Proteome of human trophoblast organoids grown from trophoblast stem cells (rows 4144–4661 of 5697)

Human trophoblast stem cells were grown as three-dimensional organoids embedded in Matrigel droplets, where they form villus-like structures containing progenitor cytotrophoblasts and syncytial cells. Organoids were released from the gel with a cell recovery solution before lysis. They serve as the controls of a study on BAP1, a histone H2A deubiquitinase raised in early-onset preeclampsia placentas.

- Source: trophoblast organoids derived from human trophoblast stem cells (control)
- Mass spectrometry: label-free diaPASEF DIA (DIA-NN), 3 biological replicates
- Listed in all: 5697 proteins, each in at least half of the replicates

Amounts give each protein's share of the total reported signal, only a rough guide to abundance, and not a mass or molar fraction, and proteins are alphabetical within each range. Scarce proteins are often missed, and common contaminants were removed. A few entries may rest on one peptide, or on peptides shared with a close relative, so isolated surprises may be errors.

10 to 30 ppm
Gene name	Accession
ABCB10	Q9NRK6
ABCC1	P33527
ACBD6	Q9BR61
ACOT2/ACOT1/ACOT6	P49753
ACOT4	Q8N9L9
ACSS1	Q9NUB1
ADAM15	Q13444
ADAM8	P78325
ADGRL2	O95490
ADNP	Q9H2P0
AFAP1	Q8N556
AFAP1L2	Q8N4X5
AFG2B	Q9BVQ7
AKT2	P31751
ALOX5	P09917
AMOT/AMOTL1	Q4VCS5
AMT	P48728
ANAPC1	Q9H1A4
ANAPC2	Q9UJX6
ANAPC4	Q9UJX5
ANAPC5	Q9UJX4
ANAPC7	Q9UJX3
ANK3	Q12955
ANKLE2	Q86XL3
ANKZF1	Q9H8Y5
ANXA8L1	Q5VT79
AP3S2	P59780
APOBR	Q0VD83
APOL2	Q9BQE5
ARFRP1	Q13795
ARHGAP12	Q8IWW6
ARHGAP44/ARHGAP17	Q17R89
ARHGAP45	Q92619
ARHGEF5	Q12774
ARK2N	Q96B23
ARMH3	Q5T2E6
ATN1	P54259
ATP9A	O75110
AURKA	O14965
B3GNT2	Q9NY97
B4GALT3	O60512
B4GALT4	O60513
BCAS3	Q9H6U6
BCKDK	O14874
BCL10	O95999
BCL9L	Q86UU0
BGN	P21810
BIRC6	Q9NR09
BLOC1S3	Q6QNY0
BRAT1	Q6PJG6
BRI3BP	Q8WY22
C18orf32	Q8TCD1
C19orf12	Q9NSK7
C8orf82	Q6P1X6
CAMSAP2	Q08AD1
CAV1	Q03135
CCDC137	Q6PK04
CCDC50	Q8IVM0
CCNB2	O95067
CCNDBP1	O95273
CD44	P16070
CDC27	P30260
CDC37L1	Q7L3B6
CDC42BPG	Q6DT37
CDC42EP1	Q00587
CDC42EP4	Q9H3Q1
CDK5	Q00535
CDKAL1	Q5VV42
CDKN1A	P38936
CDKN2AIP	Q9NXV6
CEP170B	Q9Y4F5
CHAMP1	Q96JM3
CHCHD1	Q96BP2
CHCHD4	Q8N4Q1
CHD1L	Q86WJ1
CHD2	O14647
CHMP7	Q8WUX9
CIAO2A	Q9H5X1
CLCN7	P51798
CLEC11A	Q9Y240
CLK3	P49761
CMSS1	Q9BQ75
CNOT10	Q9H9A5
CNOT7	Q9UIV1
COIL	P38432
COMMD10	Q9Y6G5
COMMD5	Q9GZQ3
COMMD8	Q9NX08
COMMD9	Q9P000
COQ5	Q5HYK3
COX15	Q7KZN9
CPSF4	O95639
CRELD1	Q96HD1
CRISPLD2	Q9H0B8
CRNKL1	Q9BZJ0
CSNK1E	P49674
CSNK1G2/CSNK1G1/CSNK1G3	P78368
CTR9	Q6PD62
CTTNBP2NL	Q9P2B4
CUTA	O60888
CWC22	Q9HCG8
CXADR	P78310
CYB5R2	Q6BCY4
CYBA	P13498
DAGLB	Q8NCG7
DCAKD	Q8WVC6
DCK	P27707
DCTN5	Q9BTE1
DDX51	Q8N8A6
DECR2	Q9NUI1
DEF6	Q9H4E7
DGKZ	Q13574
DHX37	Q8IY37
DHX57	Q6P158
DHX8	Q14562
DLG3	Q92796
DLG5	Q8TDM6
DLGAP5	Q15398
DMAP1	Q9NPF5
DNAJC17	Q9NVM6
DNAJC21	Q5F1R6
DOCK10/DOCK9	Q96BY6
DPH5	Q9H2P9
DUSP23	Q9BVJ7
DYSF/MYOF	O75923
EARS2	Q5JPH6
ECSIT	Q9BQ95
EEF1A2	Q05639
EFNB1	P98172
EFR3A	Q14156
EHHADH	Q08426
EIF2AK4	Q9P2K8
EIF4E2	O60573
ELL	P55199
EPB41L5	Q9HCM4
EPHA1	P21709
EPHB4	P54760
ERAL1	O75616
ERCC6L	Q2NKX8
ERVH48-1	M5A8F1
ESF1	Q9H501
EXD2	Q9NVH0
FADD	Q13158
FAM184A	Q8NB25
FAM3A	P98173
FBXO7	Q9Y3I1
FKBP15	Q5T1M5
FLAD1	Q8NFF5
FN3K	Q9H479
FNDC3A	Q9Y2H6
FNTB	P49356
FOCAD	Q5VW36
FRYL	O94915
FXN	Q16595
GADD45GIP1	Q8TAE8
GALNS	P34059
GALNT11	Q8NCW6
GATAD2B	Q8WXI9
GATB	O75879
GATD1	Q8NB37
GCC1	Q96CN9
GCC2	Q8IWJ2
GFM2	Q969S9
GGCX	P38435
GID8	Q9NWU2
GIT1	Q9Y2X7
GIT2	Q14161
GLIPR2	Q9H4G4
GNL2	Q13823
GOLPH3L	Q9H4A5
GPATCH8	Q9UKJ3
GPD1L	Q8N335
GPR89A/GPR89B	B7ZAQ6
GPX3	P22352
GRHL1	Q9NZI5
GRHL2	Q6ISB3
GRK2/GRK3	P25098
GSDMD	P57764
GSE1	Q14687
GTF2E2	P29084
GTPBP1	O00178
HACL1	Q9UJ83
HGSNAT	Q68CP4
HIF1AN	Q9NWT6
HIKESHI	Q53FT3
HLA-A	P04439
HLA-H/HLA-A	P01893
HOMER1	Q86YM7
HOOK2	Q96ED9
HS2ST1	Q7LGA3
HSPA13	P48723
HTRA4	P83105
HVCN1	Q96D96
ICMT	O60725
IKBKG	Q9Y6K9
IMPACT	Q9P2X3
INTS1	Q8N201
INTS9	Q9NV88
IP6K1	Q92551
IQGAP2	Q13576
IQGAP3	Q86VI3
IRF2BP2	Q7Z5L9
IRF2BPL	Q9H1B7
ISY1	Q9ULR0
ITPKC	Q96DU7
IVNS1ABP	Q9Y6Y0
JUND	P17535
KANK1	Q14678
KANK4	Q5T7N3
KDELR3	O43731
KDM3B	Q7LBC6
KDSR	Q06136
KIF11	P52732
KIF21A	Q7Z4S6
KIF2B/KIF2C	Q8N4N8
KIN	O60870
KLHDC4	Q8TBB5
KNTC1	P50748
LCLAT1	Q6UWP7
LIFR	P42702
LRCH1	Q9Y2L9
LRCH4	O75427
LRSAM1	Q6UWE0
LTV1	Q96GA3
LYRM2	Q9NU23
LYRM7	Q5U5X0
LZTFL1	Q9NQ48
MAP2K6	P52564
MAP3K7	O43318
MAX	P61244
MCAT	Q8IVS2
MCRIP1	C9JLW8
MDN1	Q9NU22
MED1	Q15648
MED20	Q9H944
MED23	Q9ULK4
METTL13	Q8N6R0
METTL26	Q96S19
MFAP5	Q13361
MFSD12	Q6NUT3
MGAT3	Q09327
MGAT4A	Q9UM21
MIA2/CTAGE1	Q96PC5
MID1	O15344
MIEF1	L0R8F8
MLH1	P40692
MNAT1	P51948
MOSPD2	Q8NHP6
MPDZ	O75970
MPG	P29372
MRM3	Q9HC36
MRPL2	Q5T653
MRPL28	Q13084
MRPL49	Q13405
MRTFA/MRTFB	Q969V6
MSTO1	Q9BUK6
MT2A/MT1E/MT1G/…	P02795
MTM1	Q13496
MTMR14	Q8NCE2
MTMR2	Q13614
MTMR6	Q9Y217
MTR	Q99707
MYH11/MYH14	P35749
MYLK	Q15746
MYO1F/MYO1E	O00160
MYO5B	Q9ULV0
MYO5C/MYO5B/MYO5A	Q9NQX4
NABP1/NABP2	Q96AH0
NANP	Q8TBE9
NAV2	Q8IVL1
NCBP3	Q53F19
NCKIPSD	Q9NZQ3
NCOA3	Q9Y6Q9
NECTIN4	Q96NY8
NEK6	Q9HC98
NEK7	Q8TDX7
NFXL1	Q6ZNB6
NIPBL	Q6KC79
NNT	Q13423
NOL9	Q5SY16
NOMO1	Q15155
NR2C2AP	Q86WQ0
NR2F6	P10588
NSMCE3	Q96MG7
NUB1	Q9Y5A7
NUBPL	Q8TB37
NUDT1	P36639
NUDT12	Q9BQG2
NVL	O15381
OLR1	P78380
OPHN1	O60890
ORC4	O43929
OSBPL10	Q9BXB5
OSGEPL1	Q9H4B0
OTUD4	Q01804
PAK4	O96013
PAXBP1	Q9Y5B6
PBRM1	Q86U86
PCDH1	Q08174
PCK1/PCK2	P35558
PCM1	Q15154
PDCD2L	Q9BRP1
PDE6D	O43924
PDP1	Q9P0J1
PDPR	Q8NCN5
PDZD11	Q5EBL8
PET100	P0DJ07
PEX13	Q92968
PHAX	Q9H814
PHKA2	P46019
PHRF1	Q9P1Y6
PI4KB	Q9UBF8
PIEZO1	Q92508
PLAAT3	P53816
PLBD1	Q6P4A8
PLCG2	P16885
PLD2	O14939
PLEKHA7	Q6IQ23
PLTP	P55058
PLXNB1	O43157
POGLUT1	Q8NBL1
POLD3	Q15054
POLR1A	O95602
POLR1E	Q9GZS1
POLR1G	O15446
POLR3E	Q9NVU0
PPFIA2/PPFIA1/PPFIA4	O75334
PPOX	P50336
PPP1R11	O60927
PPP1R2/PPP1R2B	P41236
PPP3CC	P48454
PRKAB2	O43741
PRPS1	P60891
PRPS1L1/PRPS1	P21108
PRRC2A	P48634
PRSS12	P56730
PSG2/PSG3/PSG11	P11465
PSMD10	O75832
PTPN9	P43378
PTPRT/PTPRM	O14522
PTTG1IP	P53801
PYCR3	Q53H96
QRSL1	Q9H0R6
QTRT2	Q9H974
RAB11FIP5	Q9BXF6
RAB20	Q9NX57
RAB27B/RAB27A	O00194
RAB34	Q9BZG1
RAB43	Q86YS6
RABEP2	Q9H5N1
RABEPK	Q7Z6M1
RABGAP1L	Q5R372
RACGAP1	Q9H0H5
RALGAPB	Q86X10
RANBP10	Q6VN20
RAPGEF1	Q13905
RARS2	Q5T160
RASA2	Q15283
RBM12B	Q8IXT5
RBM19	Q9Y4C8
RBM24/RBM38	Q9BX46
RBM27	Q9P2N5
RBMXL1	Q96E39
RBPJ	Q06330
REEP1	Q9H902
RELL1	Q8IUW5
REPS2/REPS1	Q8NFH8
RETREG3	Q86VR2
REXO4	Q9GZR2
RFC1	P35251
RIN3	Q8TB24
RIOX2	Q8IUF8
RIPOR1	Q6ZS17
RNF214	Q8ND24
RNF31	Q96EP0
RPAP1	Q9BWH6
RPF1	Q9H9Y2
RPP38	P78345
RPS4Y1/RPS4Y2	P22090
RRP7A/RRP7BP	Q9Y3A4
RWDD1	Q9H446
RWDD4	Q6NW29
S100A9	P06702
SAMHD1	Q9Y3Z3
SAP130	Q9H0E3
SBF1/SBF2	O95248
SEC22A	Q96IW7
SELENBP1	Q13228
SELENOO	Q9BVL4
SELENOW	P63302
SEMA6A	Q9H2E6
SEPTIN4/SEPTIN7	O43236
SFXN4	Q6P4A7
SH3GL3	Q99963
SHROOM2	Q13796
SIDT2	Q8NBJ9
SIN3B	O75182
SKP2	Q13309
SLC12A9	Q9BXP2
SLC25A19	Q9HC21
SLC25A46	Q96AG3
SLC31A1	O15431
SLC38A9	Q8NBW4
SLC39A1	Q9NY26
SLC4A1AP	Q9BWU0
SLC67A1	Q96BI1
SLC6A8	P48029
SLC9A8	Q9Y2E8
SLCO2A1	Q92959
SMAD4	Q13485
SMAD9/SMAD3/SMAD2	O15198
SMARCD1	Q96GM5
SMG1	Q96Q15
SMG8	Q8ND04
SMIM1	B2RUZ4
SMIM7	Q9BQ49
SMPDL3A	Q92484
SNAPIN	O95295
SNUPN	O95149
SNX24	Q9Y343
SNX30	Q5VWJ9
SOAT1	P35610
SPECC1L	Q69YQ0
SPG21	Q9NZD8
SPIN1	Q9Y657
SSH3	Q8TE77
STAT5A/STAT5B	P42229
STRBP	Q96SI9
SULF2	Q8IWU5
SYNJ2	O15056
SYT7	O43581
TAB1	Q15750
TACO1	Q9BSH4
TAP1	Q03518
TBC1D10B	Q4KMP7
TBC1D2	Q9BYX2
TBC1D22A	Q8WUA7
TBL1XR1	Q9BZK7
TCF25	Q9BQ70
TEX30	Q5JUR7
TFCP2	Q12800
TGFB1	P01137
TIMM17B	O60830
TIMM21	Q9BVV7
TIMP1	P01033
TIMP2	P16035
TJAP1	Q5JTD0
TLK1	Q9UKI8
TMA16	Q96EY4
TMEM230	Q96A57
TMEM259	Q4ZIN3
TMEM9B	Q9NQ34
TNFRSF10B	O14763
TOLLIP	Q9H0E2
TP53BP2	Q13625
TPRXL	Q17RH7
TRAPPC11	Q7Z392
TRAPPC13	A5PLN9
TRAPPC8	Q9Y2L5
TRIM11	Q96F44
TRIM56	Q9BRZ2
TRIO	O75962
TRMT1L	Q7Z2T5
TRMT6	Q9UJA5
TRPC4/TRPC5	Q9UBN4
TRRAP	Q9Y4A5
TSPAN6	O43657
TTC4	O95801
TTYH3	Q9C0H2
TUBGCP3	Q96CW5
TUT7	Q5VYS8
TYRO3	Q06418
UBAC1	Q9BSL1
UBE2C	O00762
UBE2E3/UBE2E2	Q969T4
UBE2F	Q969M7
UBIAD1	Q9Y5Z9
UBR2	Q8IWV8
UCK2/UCK1	Q9BZX2
UQCC1	Q9NVA1
UQCC2	Q9BRT2
USE1	Q9NZ43
USP28	Q96RU2
UTP14C/UTP14A	Q5TAP6
VAMP3	Q15836
VIPAS39	Q9H9C1
VLDLR	P98155
VPS13A	Q96RL7
VPS37A	Q8NEZ2
VPS37B	Q9H9H4
WARS2	Q9UGM6
WASH3P/WASH2P	C4AMC7
WASHC2A/WASHC2C	Q641Q2
WASHC3	Q9Y3C0
WDR33	Q9C0J8
WDR4	P57081
WDR45	Q9Y484
WDR45B	Q5MNZ6
WDR48	Q8TAF3
WDR70	Q9NW82
WEE1	P30291
WNK3/WNK1/WNK2	Q9BYP7
WNK4/WNK1/WNK2	Q96J92
XIAP	P98170
XPNPEP3	Q9NQH7
XRN1	Q8IZH2
YJU2	Q9BW85
YOD1	Q5VVQ6
YRDC	Q86U90
ZC2HC1A	Q96GY0
ZC3H13	Q5T200
ZC3H7B	Q9UGR2
ZGPAT	Q8N5A5
ZMYND8	Q9ULU4
ZNF114	Q8NC26
ZNF185	O15231
ZNF598	Q86UK7
ZNF638	Q14966